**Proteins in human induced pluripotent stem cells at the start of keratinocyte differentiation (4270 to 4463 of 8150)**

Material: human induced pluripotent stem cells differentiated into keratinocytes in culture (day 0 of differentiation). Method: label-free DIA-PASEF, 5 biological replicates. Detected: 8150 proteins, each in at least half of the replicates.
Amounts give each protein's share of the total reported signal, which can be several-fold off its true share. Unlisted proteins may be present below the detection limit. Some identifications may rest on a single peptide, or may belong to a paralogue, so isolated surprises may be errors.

| Rank | Gene name | Description | Abundance (ppm) | Detected in |
| --- | --- | --- | --- | --- |
| 4270 | KANK2 | KN motif and ankyrin repeat domain-containing protein 2 | 29 | 5/5 |
| 4271 | UBE2R2 | Ubiquitin-conjugating enzyme E2 R2 | 29 | 5/5 |
| 4272 | SMC5 | Structural maintenance of chromosomes protein 5 | 29 | 5/5 |
| 4273 | IGF1R | Insulin-like growth factor 1 receptor | 29 | 5/5 |
| 4274 | PPFIBP1 | Liprin-beta-1 | 29 | 5/5 |
| 4275 | TAX1BP1 | Tax1-binding protein 1 | 29 | 5/5 |
| 4276 | MICU2 | Calcium uptake protein 2, mitochondrial | 29 | 5/5 |
| 4277 | FABP3 | Fatty acid-binding protein, heart | 29 | 5/5 |
| 4278 | HOXC5 | Homeobox protein Hox-C5 | 29 | 5/5 |
| 4279 | FAM83D | Protein FAM83D | 29 | 5/5 |
| 4280 | TPBG | Trophoblast glycoprotein | 29 | 5/5 |
| 4281 | PRKCB | Protein kinase C beta type | 29 | 5/5 |
| 4282 | METTL15 | 12S rRNA N(4)-cytidine methyltransferase METTL15 | 29 | 5/5 |
| 4283 | DNAJC5 | DnaJ homolog subfamily C member 5 | 29 | 5/5 |
| 4284 | MAPK8IP3 | C-Jun-amino-terminal kinase-interacting protein 3 | 29 | 5/5 |
| 4285 | DEGS1 | Sphingolipid delta(4)-desaturase DES1 | 29 | 5/5 |
| 4286 | RGS18 | Regulator of G-protein signaling 18 | 29 | 5/5 |
| 4287 | BPGM | Bisphosphoglycerate mutase | 29 | 5/5 |
| 4288 | NR2F6 | Nuclear receptor subfamily 2 group F member 6 | 29 | 5/5 |
| 4289 | FAM169A | Soluble lamin-associated protein of 75 kDa | 29 | 5/5 |
| 4290 | MPI | Mannose-6-phosphate isomerase | 29 | 5/5 |
| 4291 | PROM1 | Prominin-1 | 29 | 5/5 |
| 4292 | GATB | Glutamyl-tRNA(Gln) amidotransferase subunit B, mitochondrial | 29 | 5/5 |
| 4293 | GNE | Bifunctional UDP-N-acetylglucosamine 2-epimerase/N-acetylmannosamine kinase | 29 | 5/5 |
| 4294 | PLD2 | Phospholipase D2 | 29 | 5/5 |
| 4295 | RUSF1 | RUS family member 1 | 29 | 5/5 |
| 4296 | DNAJC16 | DnaJ homolog subfamily C member 16 | 29 | 5/5 |
| 4297 | RBM6 | RNA-binding protein 6 | 29 | 5/5 |
| 4298 | DDA1 | DET1- and DDB1-associated protein 1 | 29 | 5/5 |
| 4299 | RPAP2 | Putative RNA polymerase II subunit B1 CTD phosphatase RPAP2 | 29 | 5/5 |
| 4300 | HMG20A | High mobility group protein 20A | 29 | 5/5 |
| 4301 | TMEM115 | Transmembrane protein 115 | 29 | 5/5 |
| 4302 | TMEM161A | Transmembrane protein 161A | 29 | 5/5 |
| 4303 | RBP1 | Retinol-binding protein 1 | 29 | 5/5 |
| 4304 | CRLF3 | Cytokine receptor-like factor 3 | 29 | 5/5 |
| 4305 | GTF2H4 | General transcription factor IIH subunit 4 | 29 | 5/5 |
| 4306 | AP3S2 | AP-3 complex subunit sigma-2 | 29 | 5/5 |
| 4307 | TRIM5 | Tripartite motif-containing protein 5 | 29 | 5/5 |
| 4308 | PIK3CB | Phosphatidylinositol 4,5-bisphosphate 3-kinase catalytic subunit beta isoform | 28 | 5/5 |
| 4309 | C1GALT1 | Glycoprotein-N-acetylgalactosamine 3-beta-galactosyltransferase 1 | 28 | 5/5 |
| 4310 | ZFP36L1 | mRNA decay activator protein ZFP36L1 | 28 | 5/5 |
| 4311 | SMG6 | Telomerase-binding protein EST1A | 28 | 5/5 |
| 4312 | HEATR6 | HEAT repeat-containing protein 6 | 28 | 5/5 |
| 4313 | ACAD10 | Acyl-CoA dehydrogenase family member 10 | 28 | 5/5 |
| 4314 | TDRKH | Tudor and KH domain-containing protein | 28 | 5/5 |
| 4315 | MRPL20 | Large ribosomal subunit protein bL20m | 28 | 5/5 |
| 4316 | PPL | Periplakin | 28 | 5/5 |
| 4317 | DIS3L2 | DIS3-like exonuclease 2 | 28 | 5/5 |
| 4318 | COL4A2 | Collagen alpha-2(IV) chain | 28 | 5/5 |
| 4319 | CBX2 | Chromobox protein homolog 2 | 28 | 5/5 |
| 4320 | COL1A1 | Collagen alpha-1(I) chain | 28 | 5/5 |
| 4321 | ACOX1 | Peroxisomal acyl-coenzyme A oxidase 1 | 28 | 5/5 |
| 4322 | B3GAT3 | Galactosylgalactosylxylosylprotein 3-beta-glucuronosyltransferase 3 | 28 | 5/5 |
| 4323 | LRRC8A | Volume-regulated anion channel subunit LRRC8A | 28 | 5/5 |
| 4324 | PRC1 | Protein regulator of cytokinesis 1 | 28 | 5/5 |
| 4325 | SLC39A1 | Zinc transporter ZIP1 | 28 | 5/5 |
| 4326 | DHX35 | Probable ATP-dependent RNA helicase DHX35 | 28 | 5/5 |
| 4327 | PHLDB2 | Pleckstrin homology-like domain family B member 2 | 28 | 5/5 |
| 4328 | DSN1 | Kinetochore-associated protein DSN1 homolog | 28 | 5/5 |
| 4329 | KIF3A | Kinesin-like protein KIF3A | 28 | 5/5 |
| 4330 | GSTZ1 | Maleylacetoacetate isomerase | 28 | 5/5 |
| 4331 | PATL1 | Protein PAT1 homolog 1 | 28 | 5/5 |
| 4332 | TDP1 | Tyrosyl-DNA phosphodiesterase 1 | 28 | 5/5 |
| 4333 | C19orf47 | Uncharacterized protein C19orf47 | 28 | 5/5 |
| 4334 | UBXN6 | UBX domain-containing protein 6 | 28 | 5/5 |
| 4335 | NUDT12 | NAD-capped RNA hydrolase NUDT12 | 28 | 5/5 |
| 4336 | PGGT1B | Geranylgeranyl transferase type-1 subunit beta | 28 | 5/5 |
| 4337 | THNSL1 | Threonine synthase-like 1 | 28 | 5/5 |
| 4338 | LPCAT4 | Lysophospholipid acyltransferase LPCAT4 | 28 | 5/5 |
| 4339 | ACTR3B | Actin-related protein 3B | 28 | 5/5 |
| 4340 | BIN1 | Myc box-dependent-interacting protein 1 | 28 | 5/5 |
| 4341 | NISCH | Nischarin | 28 | 5/5 |
| 4342 | PI4K2A | Phosphatidylinositol 4-kinase type 2-alpha | 28 | 5/5 |
| 4343 | SAR1B | Small COPII coat GTPase SAR1B | 28 | 5/5 |
| 4344 | WASL | Actin nucleation-promoting factor WASL | 28 | 5/5 |
| 4345 | SFXN2 | Sideroflexin-2 | 28 | 5/5 |
| 4346 | ERAL1 | GTPase Era, mitochondrial | 28 | 5/5 |
| 4347 | MYO5A | Unconventional myosin-Va | 28 | 5/5 |
| 4348 | LAMTOR4 | Ragulator complex protein LAMTOR4 | 28 | 5/5 |
| 4349 | PPP1R18 | Phostensin | 28 | 5/5 |
| 4350 | CDKN2AIP | CDKN2A-interacting protein | 28 | 5/5 |
| 4351 | COQ5 | 2-methoxy-6-polyprenyl-1,4-benzoquinol methylase, mitochondrial | 28 | 5/5 |
| 4352 | BTBD2 | BTB/POZ domain-containing protein 2 | 28 | 5/5 |
| 4353 | IMPA2 | Inositol monophosphatase 2 | 28 | 5/5 |
| 4354 | PITPNA | Phosphatidylinositol transfer protein alpha isoform | 28 | 5/5 |
| 4355 | TDRD3 | Tudor domain-containing protein 3 | 28 | 5/5 |
| 4356 | TPST2 | Protein-tyrosine sulfotransferase 2 | 28 | 5/5 |
| 4357 | MBTD1 | MBT domain-containing protein 1 | 28 | 5/5 |
| 4358 | CHKA | Choline kinase alpha | 28 | 5/5 |
| 4359 | TUT4 | Terminal uridylyltransferase 4 | 28 | 5/5 |
| 4360 | PACS1 | Phosphofurin acidic cluster sorting protein 1 | 28 | 5/5 |
| 4361 | ITGA5 | Integrin alpha-5 | 28 | 5/5 |
| 4362 | SNAP29 | Synaptosomal-associated protein 29 | 28 | 5/5 |
| 4363 | TLN2 | Talin-2 | 28 | 5/5 |
| 4364 | DOK4 | Docking protein 4 | 28 | 3/5 |
| 4365 | SMAD1 | Mothers against decapentaplegic homolog 1 | 28 | 5/5 |
| 4366 | KIAA1671 | Uncharacterized protein KIAA1671 | 28 | 5/5 |
| 4367 | CACNA2D2 | Voltage-dependent calcium channel subunit alpha-2/delta-2 | 28 | 5/5 |
| 4368 | WDR7 | WD repeat-containing protein 7 | 28 | 5/5 |
| 4369 | XRN1 | 5'-3' exoribonuclease 1 | 28 | 5/5 |
| 4370 | WARS2 | Tryptophan--tRNA ligase, mitochondrial | 28 | 5/5 |
| 4371 | KIF20A | Kinesin-like protein KIF20A | 28 | 5/5 |
| 4372 | SPAG5 | Sperm-associated antigen 5 | 28 | 5/5 |
| 4373 | SESN2 | Sestrin-2 | 28 | 5/5 |
| 4374 | SLC38A5 | Sodium-coupled neutral amino acid transporter 5 | 28 | 5/5 |
| 4375 | MED17 | Mediator of RNA polymerase II transcription subunit 17 | 28 | 5/5 |
| 4376 | TUSC3 | Dolichyl-diphosphooligosaccharide--protein glycosyltransferase subunit TUSC3 | 28 | 5/5 |
| 4377 | CLPTM1L | Lipid scramblase CLPTM1L | 28 | 5/5 |
| 4378 | GOLGA3 | Golgin subfamily A member 3 | 28 | 5/5 |
| 4379 | MTG1 | Mitochondrial ribosome-associated GTPase 1 | 28 | 5/5 |
| 4380 | MRPS17 | Small ribosomal subunit protein uS17m | 28 | 5/5 |
| 4381 | CACTIN | Splicing factor Cactin | 28 | 5/5 |
| 4382 | MRPL50 | Large ribosomal subunit protein mL50 | 28 | 5/5 |
| 4383 | TMBIM6 | Bax inhibitor 1 | 28 | 5/5 |
| 4384 | L3MBTL3 | Lethal(3)malignant brain tumor-like protein 3 | 28 | 5/5 |
| 4385 | FOCAD | Focadhesin | 28 | 5/5 |
| 4386 | PRICKLE1 | Prickle-like protein 1 | 28 | 4/5 |
| 4387 | CHURC1 | Protein Churchill | 28 | 5/5 |
| 4388 | ATG5 | Autophagy protein 5 | 28 | 5/5 |
| 4389 | LMO4 | LIM domain transcription factor LMO4 | 28 | 5/5 |
| 4390 | DICER1 | Endoribonuclease Dicer | 28 | 5/5 |
| 4391 | KLHL7 | Kelch-like protein 7 | 28 | 5/5 |
| 4392 | GALNT5 | Polypeptide N-acetylgalactosaminyltransferase 5 | 28 | 5/5 |
| 4393 | RRP8 | Ribosomal RNA-processing protein 8 | 28 | 5/5 |
| 4394 | SFSWAP | Splicing factor, suppressor of white-apricot homolog | 28 | 5/5 |
| 4395 | VRK2 | Serine/threonine-protein kinase VRK2 | 28 | 5/5 |
| 4396 | PAXBP1 | PAX3- and PAX7-binding protein 1 | 28 | 5/5 |
| 4397 | OBSL1 | Obscurin-like protein 1 | 28 | 5/5 |
| 4398 | MRPL30 | Large ribosomal subunit protein uL30m | 28 | 5/5 |
| 4399 | SHOC2 | Leucine-rich repeat protein SHOC-2 | 28 | 5/5 |
| 4400 | ARL6IP4 | ADP-ribosylation factor-like protein 6-interacting protein 4 | 28 | 5/5 |
| 4401 | STEEP1 | STING ER exit protein | 28 | 5/5 |
| 4402 | GATM | Glycine amidinotransferase, mitochondrial | 28 | 5/5 |
| 4403 | NAT14 | Probable N-acetyltransferase 14 | 28 | 5/5 |
| 4404 | KNSTRN | Small kinetochore-associated protein | 28 | 5/5 |
| 4405 | NSUN6 | tRNA (cytosine(72)-C(5))-methyltransferase NSUN6 | 28 | 5/5 |
| 4406 | FUT11 | GDP-fucose protein O-fucosyltransferase 4 | 28 | 5/5 |
| 4407 | MPV17L2 | Mpv17-like protein 2 | 28 | 5/5 |
| 4408 | PPIE | Peptidyl-prolyl cis-trans isomerase E | 28 | 5/5 |
| 4409 | TCF20 | Transcription factor 20 | 28 | 5/5 |
| 4410 | UBR1 | E3 ubiquitin-protein ligase UBR1 | 28 | 5/5 |
| 4411 | GPC6 | Glypican-6 | 28 | 5/5 |
| 4412 | TMEM11 | Transmembrane protein 11, mitochondrial | 28 | 5/5 |
| 4413 | PIP4K2A | Phosphatidylinositol 5-phosphate 4-kinase type-2 alpha | 28 | 5/5 |
| 4414 | ARSA | Arylsulfatase A | 28 | 5/5 |
| 4415 | TGFBR1 | TGF-beta receptor type-1 | 28 | 5/5 |
| 4416 | SEC16A | Protein transport protein Sec16A | 28 | 5/5 |
| 4417 | LIMK2 | LIM domain kinase 2 | 28 | 5/5 |
| 4418 | FUCA2 | Plasma alpha-L-fucosidase | 28 | 5/5 |
| 4419 | DGLUCY | D-glutamate cyclase, mitochondrial | 27 | 5/5 |
| 4420 | CHP1 | Calcineurin B homologous protein 1 | 27 | 5/5 |
| 4421 | RBMX2 | RNA-binding motif protein, X-linked 2 | 27 | 5/5 |
| 4422 | SCML2 | Sex comb on midleg-like protein 2 | 27 | 5/5 |
| 4423 | MTIF2 | Translation initiation factor IF-2, mitochondrial | 27 | 5/5 |
| 4424 | PTP4A2 | Protein tyrosine phosphatase type IVA 2 | 27 | 5/5 |
| 4425 | CRYZL1 | Quinone oxidoreductase-like protein 1 | 27 | 5/5 |
| 4426 | PTCD1 | Pentatricopeptide repeat-containing protein 1, mitochondrial | 27 | 5/5 |
| 4427 | WDR91 | WD repeat-containing protein 91 | 27 | 5/5 |
| 4428 | SYNJ2BP | Synaptojanin-2-binding protein | 27 | 5/5 |
| 4429 | TTC39C | Tetratricopeptide repeat protein 39C | 27 | 5/5 |
| 4430 | NT5C3A | Cytosolic 5'-nucleotidase 3A | 27 | 5/5 |
| 4431 | AKAP9 | A-kinase anchor protein 9 | 27 | 5/5 |
| 4432 | UBE2L6 | Ubiquitin/ISG15-conjugating enzyme E2 L6 | 27 | 5/5 |
| 4433 | FARS2 | Phenylalanine--tRNA ligase, mitochondrial | 27 | 5/5 |
| 4434 | PTPRK | Receptor-type tyrosine-protein phosphatase kappa | 27 | 5/5 |
| 4435 | BRD8 | Bromodomain-containing protein 8 | 27 | 5/5 |
| 4436 | HACD2 | Very-long-chain (3R)-3-hydroxyacyl-CoA dehydratase 2 | 27 | 5/5 |
| 4437 | GRAMD1A | Protein Aster-A | 27 | 5/5 |
| 4438 | CCNH | Cyclin-H | 27 | 5/5 |
| 4439 | TBC1D23 | TBC1 domain family member 23 | 27 | 5/5 |
| 4440 | NDUFA5 | NADH dehydrogenase [ubiquinone] 1 alpha subcomplex subunit 5 | 27 | 5/5 |
| 4441 | NUP42 | Nucleoporin NUP42 | 27 | 5/5 |
| 4442 | MGA | MAX gene-associated protein | 27 | 5/5 |
| 4443 | INPP4A | Inositol polyphosphate-4-phosphatase type I A | 27 | 5/5 |
| 4444 | KIF7 | Kinesin-like protein KIF7 | 27 | 5/5 |
| 4445 | MAP2 | Microtubule-associated protein 2 | 27 | 5/5 |
| 4446 | GATAD1 | GATA zinc finger domain-containing protein 1 | 27 | 5/5 |
| 4447 | USF1 | Upstream stimulatory factor 1 | 27 | 5/5 |
| 4448 | PINX1 | PIN2/TERF1-interacting telomerase inhibitor 1 | 27 | 5/5 |
| 4449 | PLCL2 | Inactive phospholipase C-like protein 2 | 27 | 5/5 |
| 4450 | EHD2 | EH domain-containing protein 2 | 27 | 5/5 |
| 4451 | MSTO1 | Protein misato homolog 1 | 27 | 5/5 |
| 4452 | ANKLE2 | Ankyrin repeat and LEM domain-containing protein 2 | 27 | 5/5 |
| 4453 | RABIF | Guanine nucleotide exchange factor MSS4 | 27 | 4/5 |
| 4454 | FBXW2 | F-box/WD repeat-containing protein 2 | 27 | 5/5 |
| 4455 | NSMCE1 | Non-structural maintenance of chromosomes element 1 homolog | 27 | 5/5 |
| 4456 | AKT2 | RAC-beta serine/threonine-protein kinase | 27 | 5/5 |
| 4457 | DMXL1 | DmX-like protein 1 | 27 | 5/5 |
| 4458 | DAXX | Death domain-associated protein 6 | 27 | 5/5 |
| 4459 | ARHGAP28 | Rho GTPase-activating protein 28 | 27 | 5/5 |
| 4460 | MPZL1 | Myelin protein zero-like protein 1 | 27 | 5/5 |
| 4461 | LRRC41 | Leucine-rich repeat-containing protein 41 | 27 | 5/5 |
| 4462 | CEP192 | Centrosomal protein of 192 kDa | 27 | 5/5 |
| 4463 | PHC1 | Polyhomeotic-like protein 1 | 27 | 5/5 |